Protein content of Douglas fir (Pseudotsuga menziesii) stems (1 to 443 of 3101)

Stem tissue was harvested from Douglas fir. Its total protein was extracted and analysed by label-free shotgun proteomics as part of a survey of twelve organs and tissues. Protein names come from the predicted gene models of the Douglas fir genome.

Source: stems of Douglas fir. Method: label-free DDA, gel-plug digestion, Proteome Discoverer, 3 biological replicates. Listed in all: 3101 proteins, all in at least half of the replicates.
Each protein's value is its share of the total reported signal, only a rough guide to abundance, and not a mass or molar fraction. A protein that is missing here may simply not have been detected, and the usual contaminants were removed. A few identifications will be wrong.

Gene or accession,Name,Amount (ppm)
PSME_00018823-RA,"ribulose-1,5-bisphosphate carboxylase/oxygenase large subunit (chloroplast)",35000
PSME_00004940-RA,"stromal 70 kDa heat shock-related protein, chloroplastic-like",27000
PSME_00022411-RA,not_annotated,25000
PSME_00018769-RA,"ribulose 1,5-bisphosphate carboxylase/oxygenase large subunit",23000
PSME_00003758-RA,"ribulose 1,5-bisphosphate carboxylase/oxygenase large subunit (chloroplast)",11000
PSME_00015394-RA,"glyceraldehyde-3-phosphate dehydrogenase GAPCP2, chloroplastic",11000
PSME_00031011-RA,"ribulose bisphosphate carboxylase small chain, chloroplastic-like",10000
PSME_00013040-RA,"ATP synthase subunit beta, mitochondrial",8800
PSME_00012089-RA,phospholipase D alpha 1-like,8800
PSME_00044050-RA,peptidyl-prolyl cis-trans isomerase,8600
PSME_00016707-RA,ubiquitin-activating enzyme E1 2,7100
PSME_00003121-RA,"granule-bound starch synthase 1, chloroplastic/amyloplastic-like isoform X3",6100
PSME_00042641-RA,"fructose-bisphosphate aldolase 1, chloroplastic-like",5900
PSME_00013348-RA,O2 evolving complex 33kD family protein,5700
PSME_00042167-RA,"transketolase, chloroplastic",5400
PSME_00027074-RA,"glucan endo-1,3-beta-glucosidase 8-like",5200
PSME_00039147-RA,"ribulose bisphosphate carboxylase/oxygenase activase, chloroplastic isoform X1",4700
PSME_00039826-RA,"probable fructose-bisphosphate aldolase 3, chloroplastic",4600
PSME_00031474-RA,,4500
PSME_00037344-RA,17.6 kDa class I heat shock protein-like,4500
PSME_00031268-RA,aspartic proteinase nepenthesin-2,4300
PSME_00011955-RA,enolase 2,3700
PSME_00030801-RA,glycine-rich RNA-binding protein GRP1A-like,3600
PSME_00001579-RA,,3500
PSME_00030951-RA,not_annotated,3400
PSME_00039005-RA,"oxygen-evolving enhancer protein 3-2, chloroplastic-like",3400
PSME_00005557-RA,cucumber peeling cupredoxin,3400
PSME_00022410-RA,cysteine-rich repeat secretory protein 15-like isoform X2,3400
PSME_00003538-RA,"oxygen-evolving enhancer protein 2, chloroplastic",3400
PSME_00049252-RA,porin family protein,3300
PSME_00001072-RA,alcohol dehydrogenase-like,3300
PSME_00055207-RA,heat shock cognate 70 kDa protein 2-like,3200
PSME_00054279-RA,pathogenesis-related protein PR-4-like,3100
PSME_00046263-RA,probable E3 ubiquitin-protein ligase ARI2,3100
PSME_00009972-RA,"glyceraldehyde-3-phosphate dehydrogenase, cytosolic",3000
PSME_00032055-RA,"glyceraldehyde-3-phosphate dehydrogenase A, chloroplastic-like",3000
PSME_00042401-RA,"phosphoglycerate kinase, chloroplastic",2900
PSME_00015103-RA,"photosystem I reaction center subunit II, chloroplastic-like",2800
PSME_00044321-RA,isoflavone reductase-like protein,2700
PSME_00055102-RA,probable S-adenosylmethionine-dependent methyltransferase At5g38100,2700
PSME_00002038-RA,protein disulfide-isomerase,2700
PSME_00056674-RA,cysteine-rich repeat secretory protein 15-like isoform X1,2600
PSME_00051002-RA,7-deoxyloganetin glucosyltransferase-like,2600
PSME_00029563-RA,ATP synthase CF1 alpha chain (chloroplast),2600
PSME_00050407-RA,"ribulose bisphosphate carboxylase small chain, chloroplastic-like",2500
PSME_00011278-RA,"sedoheptulose-1,7-bisphosphatase, chloroplastic",2500
PSME_00010853-RA,CO(2)-response secreted protease,2500
PSME_00040849-RA,ATP synthase F1 subunit 1 (mitochondrion),2500
PSME_00009938-RA,catalase isozyme 1-like,2500
PSME_00037764-RA,peptidyl-prolyl cis-trans isomerase,2500
PSME_00017936-RA,"dihydrolipoyllysine-residue acetyltransferase component 2 of pyruvate dehydrogenase complex, mitochondrial-like isoform X2",2500
PSME_00005924-RA,peroxidase A2-like,2400
PSME_00002055-RA,"pyruvate dehydrogenase E1 component subunit beta-2, mitochondrial",2400
PSME_00049016-RA,peroxidase 72-like,2300
PSME_00000091-RA,"dihydrolipoyl dehydrogenase, mitochondrial-like",2300
PSME_00018770-RA,ATP synthase CF1 beta chain (chloroplast),2300
PSME_00019185-RA,"ferredoxin--NADP reductase, leaf isozyme, chloroplastic",2200
PSME_00016027-RA,peroxidase 12,2200
PSME_00016025-RA,peroxidase 12,2200
PSME_00010293-RA,apolipoprotein D,2200
PSME_00039819-RA,stress-related protein-like,2200
PSME_00025791-RA,"triosephosphate isomerase, chloroplastic",2100
PSME_00046007-RA,"alpha-1,4-glucan-protein synthase",2100
PSME_00001068-RA,fumarylacetoacetase-like,2100
PSME_00054524-RA,"chlorophyll a-b binding protein 151, chloroplastic",2000
PSME_00021336-RA,CF1 beta subunit of ATP synthase (chloroplast),2000
PSME_00015054-RA,"ATP-dependent zinc metalloprotease FTSH, chloroplastic",2000
PSME_00037309-RA,40S ribosomal protein S5,2000
PSME_00053040-RA,60S ribosomal L12-like protein,2000
PSME_00052834-RA,"malate dehydrogenase, chloroplastic-like isoform X1",2000
PSME_00044294-RA,60S acidic ribosomal protein P0-like,2000
PSME_00007666-RA,40S ribosomal protein S20-2-like,1900
PSME_00031945-RA,NAD(P)-binding rossmann-fold protein,1900
PSME_00016232-RA,endoglucanase 23-like,1900
PSME_00001575-RA,Defensin MtDef4.4,1900
PSME_00056527-RA,enolase,1800
PSME_00043539-RA,"plastid-lipid-associated protein, chloroplastic-like",1800
PSME_00014266-RA,protein disulfide-isomerase like 2-1,1800
PSME_00033065-RA,probable polygalacturonase At1g80170 isoform X2,1800
PSME_00005336-RA,dynamin-2A-like,1800
PSME_00017098-RA,nucleoside diphosphate kinase 1,1800
PSME_00049067-RA,2-methylene-furan-3-one reductase-like,1800
PSME_00052359-RA,germin-like protein subfamily 1 member 1,1700
PSME_00029137-RA,not_annotated,1700
PSME_00022272-RA,3-ketoacyl-acyl carrier protein synthase I isoform 1,1700
PSME_00032906-RA,"20 kDa chaperonin, chloroplastic",1700
PSME_00010183-RA,Triosephosphate isomerase isoform 1,1600
PSME_00033899-RA,protein FLX-like 3,1600
PSME_00035683-RA,cysteine-rich repeat secretory protein 15-like isoform X1,1600
PSME_00008089-RA,ribulose bisphosphate carboxylase small chain clone 512-like,1600
PSME_00020262-RA,histone H3.2,1600
PSME_00005905-RA,serine carboxypeptidase-like protein,1600
PSME_00025463-RA,"peptidyl-prolyl cis-trans isomerase CYP20-2, chloroplastic",1600
PSME_00010042-RA,antifungal protein ginkbilobin-2-like,1500
PSME_00035901-RA,glycine-rich cell wall structural protein-like,1500
PSME_00013238-RA,"phosphoglucomutase, cytoplasmic 2",1500
PSME_00040861-RA,superoxide dismutase,1500
PSME_00010622-RA,formin-like protein 20,1500
PSME_00023820-RA,,1500
PSME_00010184-RA,triosphosphate isomerase-like protein,1500
PSME_00018575-RA,KH domain-containing protein At4g18375,1500
PSME_00000728-RA,Proteasome subunit beta type-6,1500
PSME_00033903-RA,"L-ascorbate peroxidase, cytosolic",1500
PSME_00049840-RA,heat shock protein 90-2-like,1400
PSME_00014591-RA,"chlorophyll a-b binding protein CP26, chloroplastic",1400
PSME_00039689-RA,malate dehydrogenase,1400
PSME_00019501-RA,mitochondrial outer membrane protein porin of 36 kDa,1400
PSME_00006535-RA,,1400
PSME_00017291-RA,"formate dehydrogenase, mitochondrial",1400
PSME_00027090-RA,"dihydrolipoyllysine-residue succinyltransferase component of 2-oxoglutarate dehydrogenase complex 2, mitochondrial",1400
PSME_00019895-RA,"malate dehydrogenase, mitochondrial-like",1400
PSME_00039570-RA,,1400
PSME_00000339-RA,60S ribosomal protein L11-1-like,1300
PSME_00002336-RA,L-ascorbate peroxidase 2,1300
PSME_00032107-RA,probable ADP-ribosylation factor GTPase-activating protein AGD5 isoform X1,1300
PSME_00030818-RA,defensin Ec-AMP-D2-like,1300
PSME_00056454-RA,chlorophyll a-b binding protein of LHCII type 1-like,1300
PSME_00027607-RA,tubulin beta-1 chain,1300
PSME_00051003-RA,heat shock cognate 70 kDa protein 2,1300
PSME_00026767-RA,glutamine synthetase cytosolic isozyme 1,1300
PSME_00008017-RA,poly(rC)-binding protein 1 isoform X1,1200
PSME_00009045-RA,hypersensitive-induced response protein 1,1200
PSME_00000001-RA,Superoxide dismutase,1200
PSME_00004400-RA,expansin-like A1,1200
PSME_00036395-RA,NADP-dependent glyceraldehyde-3-phosphate dehydrogenase-like,1200
PSME_00005464-RA,peroxiredoxin-2B-like,1200
PSME_00033711-RA,"triosephosphate isomerase, chloroplastic",1200
PSME_00005196-RA,catalase isozyme 1-like,1200
PSME_00018249-RA,"glycine dehydrogenase (decarboxylating), mitochondrial",1200
PSME_00034312-RA,putative phosphatidylglycerol/phosphatidylinositol transfer protein DDB_G0282179,1200
PSME_00046146-RA,tryptophan synthase beta chain 1,1200
PSME_00044639-RA,40S ribosomal protein SA,1100
PSME_00023023-RA,"2,3-bisphosphoglycerate-independent phosphoglycerate mutase",1100
PSME_00016742-RA,"alpha-1,4 glucan phosphorylase L isozyme, chloroplastic/amyloplastic",1100
PSME_00016643-RA,8-hydroxygeraniol dehydrogenase-like,1100
PSME_00048212-RA,,1100
PSME_00034975-RA,enhanced disease susceptibility protein,1100
PSME_00027089-RA,"dihydrolipoyllysine-residue succinyltransferase component of 2-oxoglutarate dehydrogenase complex 2, mitochondrial-like",1100
PSME_00003738-RA,ATP-dependent zinc metalloprotease FTSH 2,1100
PSME_00037795-RA,membrane steroid-binding protein 2-like,1100
PSME_00001652-RA,NADH dehydrogenase,1100
PSME_00039818-RA,stress-related protein-like,1100
PSME_00018464-RA,malate dehydrogenase,1100
PSME_00015002-RA,"serine hydroxymethyltransferase, mitochondrial",1100
PSME_00009233-RA,superoxide dismutase,1100
PSME_00021893-RA,not_annotated,1100
PSME_00010844-RA,mitochondrial-processing peptidase subunit alpha-like,1100
PSME_00006291-RA,adenylate kinase 4,1100
PSME_00054411-RA,proteasome subunit alpha type-4,1100
PSME_00004950-RA,Adenosine kinase 2,1000
PSME_00050271-RA,"pyruvate kinase, cytosolic isozyme",1000
PSME_00015941-RA,glutathione S-transferase DHAR2-like,1000
PSME_00007668-RA,S-formylglutathione hydrolase,1000
PSME_00009882-RA,"glucose-6-phosphate 1-dehydrogenase, cytoplasmic isoform",1000
PSME_00013947-RA,hsp70-Hsp90 organizing protein 3,1000
PSME_00047489-RA,elongation factor 1-alpha isoform 1,1000
PSME_00013765-RA,"aldehyde dehydrogenase family 2 member B4, mitochondrial-like",1000
PSME_00024381-RA,GEM-like protein 5,1000
PSME_00051304-RA,actin-7-like isoform X1,990
PSME_00001340-RA,succinate dehydrogenase,990
PSME_00037808-RA,mitochondrial outer membrane protein porin of 34 kDa,980
PSME_00043108-RA,"eukaryotic translation elongation factor, putative",970
PSME_00005435-RA,"single-stranded DNA-binding protein WHY1, chloroplastic-like isoform X2",960
PSME_00021428-RA,"putative dihydroxy-acid dehydratase, mitochondrial",960
PSME_00002058-RA,UTP--glucose-1-phosphate uridylyltransferase-like,960
PSME_00037903-RA,"Carbonic anhydrase 2, CA2 isoform 1",960
PSME_00023043-RA,monodehydroascorbate reductase,950
PSME_00015562-RA,nucleoside diphosphate kinase 3-like,950
PSME_00008602-RA,"elongation factor TuB, chloroplastic",950
PSME_00000846-RA,"D-3-phosphoglycerate dehydrogenase 1, chloroplastic",950
PSME_00045363-RA,"chlorophyll a-b binding protein 6, chloroplastic-like",940
PSME_00033216-RA,glucose-1-phosphate adenylyltransferase,940
PSME_00034797-RA,"glycine cleavage system H protein, mitochondrial-like",940
PSME_00008453-RA,heat shock 70 kDa protein-like,930
PSME_00034257-RA,UDP-glycosyltransferase 86A1-like,930
PSME_00036946-RA,KH domain-containing protein At4g18375-like,930
PSME_00015044-RA,universal stress protein A-like protein,930
PSME_00001971-RA,"H(\+)-transporting atpase plant/fungi plasma membrane type, putative",930
PSME_00014359-RA,"beta-fructofuranosidase, insoluble isoenzyme CWINV1",930
PSME_00003087-RA,,930
PSME_00008710-RA,"chaperonin CPN60-like 2, mitochondrial-like",920
PSME_00031401-RA,probable quinone oxidoreductase,920
PSME_00025843-RA,syntaxin-22-like,920
PSME_00000801-RA,"cyclophilin, putative",910
PSME_00013463-RA,"28 kDa ribonucleoprotein, chloroplastic-like",910
PSME_00041328-RA,poly(rC)-binding-like protein,910
PSME_00037194-RA,"peroxiredoxin Q, chloroplastic",910
PSME_00027664-RA,"fructose-1,6-bisphosphatase, chloroplastic",900
PSME_00056206-RA,"photosystem I reaction center subunit III, chloroplastic",900
PSME_00013127-RA,DEAD-box ATP-dependent RNA helicase 31-like,900
PSME_00011032-RA,"gamma aminobutyrate transaminase 3, chloroplastic",900
PSME_00056544-RA,dirigent protein 22-like,890
PSME_00036597-RA,"ATP-dependent Clp protease ATP-binding subunit clpA homolog CD4B, chloroplastic",890
PSME_00010903-RA,luminal-binding protein,890
PSME_00032683-RA,CO(2)-response secreted protease-like,880
PSME_00012821-RA,Uncharacterized protein isoform 3,880
PSME_00004273-RA,"20 kDa chaperonin, chloroplastic-like",880
PSME_00037656-RA,"31 kDa ribonucleoprotein, chloroplastic-like",880
PSME_00049080-RA,peroxidase 72-like,870
PSME_00018627-RA,lactoylglutathione lyase isoform X1,870
PSME_00028204-RA,3-demethylubiquinone-9 3-methyltransferase domain protein,870
PSME_00031420-RA,protein BONZAI 1-like,860
PSME_00017647-RA,"cysteine synthase, chloroplastic/chromoplastic-like isoform X1",860
PSME_00054687-RA,guanine nucleotide-binding protein subunit beta-like protein,860
PSME_00015897-RA,60S ribosomal protein L23,860
PSME_00014088-RA,ATP synthase CF1 alpha subunit (chloroplast) (chloroplast),860
PSME_00040346-RA,probable histone H2A.5,860
PSME_00016340-RA,alpha-mannosidase 2x,850
PSME_00036951-RA,UBP1-associated protein 2A-like,850
PSME_00014614-RA,glutamine synthetase cytosolic isozyme,850
PSME_00011716-RA,phenylalanine ammonia-lyase,850
PSME_00026033-RA,"glyceraldehyde-3-phosphate dehydrogenase B, chloroplastic",840
PSME_00050341-RA,"photosystem I reaction center subunit VI, chloroplastic",840
PSME_00019500-RA,aspartic proteinase A1-like,840
PSME_00016801-RA,mitochondrial dicarboxylate/tricarboxylate transporter DTC,830
PSME_00003232-RA,isoflavone reductase-like protein,830
PSME_00047298-RA,aldose 1-epimerase-like,820
PSME_00032446-RA,"photosystem II 22 kDa protein, chloroplastic-like",820
PSME_00024738-RA,cationic peroxidase 1-like,820
PSME_00042951-RA,eukaryotic translation initiation factor 5A-2-like,810
PSME_00016824-RA,putative heterogeneous nuclear ribonucleoprotein A1-like 3,800
PSME_00050958-RA,"acetylornithine aminotransferase, mitochondrial-like",800
PSME_00037402-RA,peroxidase 4-like,800
PSME_00002216-RA,formin-like protein 5,800
PSME_00005953-RA,"serine hydroxymethyltransferase, mitochondrial",790
PSME_00021394-RA,,790
PSME_00047423-RA,auxin-repressed 12.5 kDa protein-like,790
PSME_00030425-RA,Protein disulfide-isomerase,790
PSME_00010569-RA,proteasome subunit alpha type-3-like,780
PSME_00023409-RA,"argininosuccinate synthase, chloroplastic-like",780
PSME_00004511-RA,KH domain-containing protein At4g18375-like isoform X2,780
PSME_00006683-RA,caffeic acid 3-O-methyltransferase,770
PSME_00000556-RA,aldehyde dehydrogenase family protein,770
PSME_00047708-RA,universal stress protein A-like protein,770
PSME_00022861-RA,lysM and putative peptidoglycan-binding domain-containing protein 2-like,760
PSME_00000452-RA,alcohol dehydrogenase class-3,760
PSME_00037655-RA,GTP-binding nuclear protein Ran-A1,760
PSME_00007084-RA,"probable glucan 1,3-beta-glucosidase A-like",760
PSME_00026047-RA,disease resistance response protein 206,750
PSME_00008887-RA,probable mitochondrial-processing peptidase subunit beta,750
PSME_00024504-RA,60S ribosomal protein L22-2,750
PSME_00020559-RA,40S ribosomal protein S27-2,750
PSME_00055738-RA,pathogenesis-related protein 5-like,740
PSME_00001582-RA,succinyl-CoA ligase,740
PSME_00016408-RA,heat shock 70 kDa protein 15-like,730
PSME_00013486-RA,"ATP synthase subunit gamma, mitochondrial",730
PSME_00036731-RA,purple acid phosphatase 4-like,730
PSME_00009009-RA,adenosylhomocysteinase 1-like isoform X1,730
PSME_00032739-RA,KH domain-containing protein At4g18375-like,730
PSME_00021857-RA,photosystem I P700 apoprotein A1 (chloroplast),730
PSME_00034333-RA,leucine aminopeptidase 1-like,730
PSME_00004272-RA,"20 kDa chaperonin, chloroplastic",720
PSME_00005306-RA,"aconitate hydratase, cytoplasmic",710
PSME_00044178-RA,heterogeneous nuclear ribonucleoprotein 1,710
PSME_00009881-RA,"glucose-6-phosphate 1-dehydrogenase, cytoplasmic isoform",710
PSME_00007414-RA,"heat shock 70 kDa protein, mitochondrial",700
PSME_00050402-RA,2-methylene-furan-3-one reductase,700
PSME_00036730-RA,glutamate dehydrogenase 1,700
PSME_00025168-RA,upstream activation factor subunit UAF30-like,700
PSME_00015081-RA,actin-7-like,700
PSME_00016911-RA,NADP-dependent isocitrate dehydrogenase,690
PSME_00001751-RA,UBP1-associated protein 2C-like,690
PSME_00035461-RA,"probable ATP synthase 24 kDa subunit, mitochondrial",690
PSME_00030803-RA,nucleosome assembly protein 1,690
PSME_00007624-RA,N-terminal nucleophile aminohydrolases (Ntn hydrolases) superfamily protein isoform 1,690
PSME_00036632-RA,eukaryotic translation initiation factor isoform 4G-1-like,680
PSME_00050084-RA,60S ribosomal protein L9,680
PSME_00011671-RA,exportin-7 isoform X1,680
PSME_00031944-RA,not_annotated,670
PSME_00003827-RA,"3-ketoacyl-CoA thiolase 2, peroxisomal",670
PSME_00037696-RA,Dihydrolipoamide acetyltransferase component of pyruvate dehydrogenase isoform 3,670
PSME_00039064-RA,proteasome subunit beta type-7-A,660
PSME_00012515-RA,"LOW QUALITY PROTEIN: alpha-glucan phosphorylase, H isozyme-like",660
PSME_00048322-RA,histone deacetylase complex subunit SAP18,660
PSME_00036537-RA,"probable ribose-5-phosphate isomerase 3, chloroplastic",650
PSME_00003605-RA,"asparagine--tRNA ligase, cytoplasmic 1 isoform X2",650
PSME_00003195-RA,photosystem II 44 kDa protein (chloroplast),650
PSME_00034140-RA,probable polygalacturonase isoform X2,640
PSME_00014373-RA,thiol protease aleurain-like,640
PSME_00023602-RA,"fructose-1,6-bisphosphatase, cytosolic",640
PSME_00027296-RA,"ATP-dependent Clp protease proteolytic subunit 5, chloroplastic-like isoform X1",640
PSME_00026274-RA,"formate dehydrogenase, mitochondrial",640
PSME_00002998-RA,protein DA1-related 1,640
PSME_00030056-RA,luminal-binding protein 5,640
PSME_00011481-RA,late embryogenesis abundant protein Lea14-A,640
PSME_00033945-RA,aspartic proteinase nepenthesin-2,640
PSME_00000112-RA,oligouridylate-binding protein 1-like isoform X2,630
PSME_00004528-RA,"cytochrome c1-2, heme protein, mitochondrial",620
PSME_00046418-RA,Zinc-binding dehydrogenase family protein isoform 1,620
PSME_00000147-RA,aldo-keto reductase family 4 member C9,620
PSME_00031568-RA,quinone oxidoreductase PIG3,620
PSME_00023357-RA,2-hydroxyacyl-CoA lyase,620
PSME_00000594-RA,putative 4-hydroxy-4-methyl-2-oxoglutarate aldolase 2,620
PSME_00044328-RA,14-3-3-like protein,610
PSME_00028718-RA,S-adenosylmethionine synthase 2,610
PSME_00043603-RA,lipoxygenase homology domain-containing protein 1-like,610
PSME_00056717-RA,fasciclin-like arabinogalactan protein 8,610
PSME_00024224-RA,2-methylene-furan-3-one reductase-like,610
PSME_00012989-RA,photosystem II protein D2 (chloroplast),600
PSME_00012922-RA,probable NAD(P)H dehydrogenase (quinone) FQR1-like 1,600
PSME_00036125-RA,elongation factor 1-delta-like,600
PSME_00054428-RA,proteasome subunit alpha type-1-B,600
PSME_00014493-RA,annexin D1-like,600
PSME_00031581-RA,target of Myb protein 1,590
PSME_00039380-RA,protein HOTHEAD-like isoform X1,590
PSME_00055415-RA,red chlorophyll catabolite reductase,590
PSME_00031932-RA,"probable glucan endo-1,3-beta-glucosidase A6",590
PSME_00010289-RA,succinate dehydrogenase,590
PSME_00002432-RA,ATPase family AAA domain-containing protein 3-like,580
PSME_00000058-RA,"chaperonin 60 subunit beta 2, chloroplastic isoform X2",580
PSME_00052718-RA,"photosystem II 10 kDa polypeptide, chloroplastic",580
PSME_00008386-RA,beta-galactosidase 8,570
PSME_00012512-RA,"NAD-dependent malic enzyme 62 kDa isoform, mitochondrial",570
PSME_00017712-RA,peroxisomal fatty acid beta-oxidation multifunctional protein AIM1,570
PSME_00056511-RA,aspartic proteinase nepenthesin-1-like,570
PSME_00002345-RA,"aspartate aminotransferase, mitochondrial",570
PSME_00005810-RA,elongation factor 1-delta-like,560
PSME_00031639-RA,zinc finger CCCH domain-containing protein 14-like,560
PSME_00006584-RA,dihydropyrimidine dehydrogenase,560
PSME_00002484-RA,pyrophosphate-dependent phosphofructokinase alpha subunit family protein,560
PSME_00003604-RA,"asparagine--tRNA ligase, cytoplasmic 1 isoform X2",560
PSME_00044840-RA,extensin-2 isoform X1,550
PSME_00037641-RA,expansin-A4,550
PSME_00027719-RA,"uv excision repair protein rad23, putative",550
PSME_00032468-RA,"ubiquitin conjugating enzyme 8, E2",550
PSME_00011984-RA,40S ribosomal protein S18 isoform X1,550
PSME_00006168-RA,Diphosphomevalonate decarboxylase,550
PSME_00048542-RA,peroxidase 17-like,550
PSME_00037425-RA,transaldolase-like protein,550
PSME_00003829-RA,,550
PSME_00005640-RA,"glutathione peroxidase, putative",540
PSME_00012649-RA,laccase-13,540
PSME_00004177-RA,V-type proton ATPase catalytic subunit A,540
PSME_00033063-RA,tetrahydrocannabinolic acid synthase-like,540
PSME_00029619-RA,poly(rC)-binding protein 1-like,540
PSME_00004599-RA,"alanine--glyoxylate aminotransferase 2 homolog 1, mitochondrial",540
PSME_00025967-RA,calreticulin-like,530
PSME_00013115-RA,,530
PSME_00012536-RA,"glutamate-1-semialdehyde 2,1-aminomutase, chloroplastic",530
PSME_00055637-RA,"heat shock protein, putative",530
PSME_00017732-RA,coatomer subunit gamma-2,530
PSME_00046745-RA,"malate dehydrogenase, mitochondrial-like",530
PSME_00016809-RA,"pyruvate dehydrogenase E1 component subunit alpha, mitochondrial",530
PSME_00007932-RA,"presequence protease 1, chloroplastic/mitochondrial",520
PSME_00055509-RA,blue copper protein-like,520
PSME_00033636-RA,60S ribosomal protein L18a,520
PSME_00052586-RA,probable aldo-keto reductase 1,520
PSME_00007880-RA,"phosphoribulokinase, chloroplastic",520
PSME_00019022-RA,cysteine synthase,520
PSME_00025544-RA,putative glucose-6-phosphate 1-epimerase,510
PSME_00014005-RA,RNA-binding family protein,510
PSME_00048801-RA,probable bifunctional methylthioribulose-1-phosphate dehydratase/enolase-phosphatase E1 1 isoform X2,510
PSME_00000350-RA,beta-fructofuranosidase 1-like,510
PSME_00001196-RA,proteasome subunit beta type-5,510
PSME_00008711-RA,proteasome subunit alpha type-2-B,510
PSME_00021389-RA,"mitochondrial phosphate carrier protein 3, mitochondrial",510
PSME_00007202-RA,protein BONZAI 3,510
PSME_00009870-RA,"aspartate aminotransferase, chloroplastic",510
PSME_00026950-RA,"acetyl-CoA acetyltransferase, cytosolic 1",510
PSME_00042042-RA,"plastid lipid-associated protein 3, chloroplastic-like",510
PSME_00041840-RA,serine hydroxymethyltransferase 4,510
PSME_00046429-RA,zeamatin-like,500
PSME_00014255-RA,GDSL esterase/lipase At4g01130 isoform X1,500
PSME_00011241-RA,polyadenylate-binding protein RBP45-like isoform X1,500
PSME_00004229-RA,"ferredoxin-dependent glutamate synthase 1, chloroplastic/mitochondrial-like",500
PSME_00023537-RA,14 kDa zinc-binding protein,500
PSME_00005860-RA,"eukaryotic peptide chain release factor GTP-binding subunit, putative",490
PSME_00016811-RA,"pyruvate dehydrogenase E1 component subunit alpha, mitochondrial-like",490
PSME_00001882-RA,"chloroplast stem-loop binding protein of 41 kDa b, chloroplastic isoform X2",490
PSME_00020297-RA,"acid phosphatase, putative",490
PSME_00053956-RA,L-gulonolactone oxidase-like,490
PSME_00021883-RA,probable aldo-keto reductase 4,490
PSME_00049163-RA,glycine-rich RNA-binding protein blt801-like,490
PSME_00045055-RA,putative 4-hydroxy-4-methyl-2-oxoglutarate aldolase 3,490
PSME_00001765-RA,guanosine nucleotide diphosphate dissociation inhibitor 2,480
PSME_00025749-RA,proliferation-associated protein 2G4 isoform X1,480
PSME_00018232-RA,proteasome subunit alpha type-7,480
PSME_00033571-RA,glutamate--glyoxylate aminotransferase 1,480
PSME_00005952-RA,"serine hydroxymethyltransferase, mitochondrial",480
PSME_00053443-RA,"2-Cys peroxiredoxin BAS1, chloroplastic",480
PSME_00002475-RA,"cytochrome b6-f complex iron-sulfur subunit 2, chloroplastic",480
PSME_00013135-RA,U1 small nuclear ribonucleoprotein A-like,480
PSME_00047208-RA,"glycine-rich RNA-binding protein 3, mitochondrial",470
PSME_00034631-RA,,470
PSME_00025090-RA,probable L-ascorbate peroxidase 4-like,470
PSME_00030831-RA,peroxisomal (S)-2-hydroxy-acid oxidase GLO1-like,470
PSME_00000125-RA,monocopper oxidase-like protein SKU5,460
PSME_00031234-RA,"bifunctional 3-dehydroquinate dehydratase/shikimate dehydrogenase, chloroplastic-like",460
PSME_00040896-RA,NADH dehydrogenase,460
PSME_00004775-RA,peptide methionine sulfoxide reductase A1-like,460
PSME_00033280-RA,"importin alpha, putative",460
PSME_00019283-RA,"phosphoglucomutase, chloroplastic-like isoform X1",460
PSME_00043453-RA,nuclear transport factor 2,450
PSME_00016870-RA,xylose isomerase-like,450
PSME_00018263-RA,importin subunit alpha-1,450
PSME_00000620-RA,probable aldehyde dehydrogenase,450
PSME_00013059-RA,Aminopeptidase N,450
PSME_00047616-RA,glutaredoxin,440
PSME_00004099-RA,"cytochrome c oxidase subunit 5b-2, mitochondrial",440
PSME_00009575-RA,betaine aldehyde dehydrogenase 2-like,440
PSME_00049807-RA,"photosystem I reaction center subunit N, chloroplastic-like",440
PSME_00025934-RA,glyceraldehyde-3-phosphate dehydrogenase B,440
PSME_00002003-RA,"soluble inorganic pyrophosphatase 6, chloroplastic-like",440
PSME_00017817-RA,40S ribosomal protein S14,440
PSME_00000126-RA,methylmalonate-semialdehyde dehydrogenase,440
PSME_00000209-RA,ATP-citrate synthase beta chain protein 2,440
PSME_00045315-RA,protein CYPRO4,430
PSME_00012511-RA,"NAD-dependent malic enzyme 62 kDa isoform, mitochondrial-like",430
PSME_00007963-RA,glycerate dehydrogenase isoform X1,430
PSME_00001217-RA,putative formamidase C869.04 isoform X4,430
PSME_00019526-RA,selenium-binding protein 1,430
PSME_00007725-RA,cell division cycle protein 48 homolog,430
PSME_00028051-RA,"outer envelope pore protein 16-2, chloroplastic-like isoform X2",430
PSME_00037095-RA,mitochondrial outer membrane protein porin 5,430
PSME_00009806-RA,"zeaxanthin epoxidase, chloroplastic-like",430
PSME_00013240-RA,NADP-dependent malic enzyme,430
PSME_00001895-RA,protein notum homolog isoform X1,430
PSME_00040829-RA,probable polygalacturonase,430
PSME_00001771-RA,eukaryotic translation initiation factor 5A-3,420
PSME_00006320-RA,"glutathione reductase, cytosolic",420
PSME_00005255-RA,"ribulose-phosphate 3-epimerase, chloroplastic",420
PSME_00032340-RA,WEB family protein At5g55860,420
PSME_00046623-RA,12-oxophytodienoate reductase 7,420
PSME_00021228-RA,anthocyanidin reductase,420
PSME_00010812-RA,endoplasmin homolog,420
PSME_00046202-RA,histone H2A variant,420
PSME_00015545-RA,"elongation factor Tu, mitochondrial-like isoform X1",410
PSME_00028884-RA,heat shock 70 kDa protein 8,410
PSME_00056689-RA,eukaryotic translation initiation factor 3 subunit G,410
PSME_00007892-RA,"3-hydroxyisobutyryl-CoA hydrolase-like protein 3, mitochondrial",410
PSME_00009413-RA,ran-binding protein 1 homolog b,410
PSME_00042465-RA,uninformative,410
PSME_00033236-RA,NADH dehydrogenase,400
PSME_00012513-RA,glutamate decarboxylase 1,400
PSME_00051057-RA,albumin-2 protein,400
PSME_00016191-RA,sulfite reductase,400
PSME_00035611-RA,"phosphoglucomutase, putative",400
PSME_00055106-RA,,400
PSME_00043969-RA,pectinesterase-like,400
PSME_00006195-RA,26S proteasome non-ATPase regulatory subunit 12 homolog A isoform X1,390
PSME_00016821-RA,40S ribosomal protein S28,390
PSME_00024107-RA,flavoprotein,390
PSME_00014937-RA,protein ASPARTIC PROTEASE IN GUARD CELL 2-like,390

Rubisco large and small subunits, Rubisco activase, oxygen-evolving enhancer proteins and a photosystem I subunit are near the top, so the stem tissue sampled contained photosynthetically active cells, likely in the green cortex. Several highly ranked rows have no functional annotation.